**Pseudomonas putida PP_1302 (GTP cyclohydrolase 1 type 2 homolog)**

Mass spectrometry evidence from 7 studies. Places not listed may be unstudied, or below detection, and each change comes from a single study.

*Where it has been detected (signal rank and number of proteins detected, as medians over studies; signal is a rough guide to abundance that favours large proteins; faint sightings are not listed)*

- cultured cells | #860 of 1800 (7 studies, 720 to 1100)

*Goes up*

- gacA deletion vs parent strain — engineered Pseudomonas putida KT2440 strain 2162 cells — 2.5x (n=4)
- 48 h vs 8 h in tubes — Pseudomonas putida KT2440 engineered strain 2595 — 1.6x (n=3)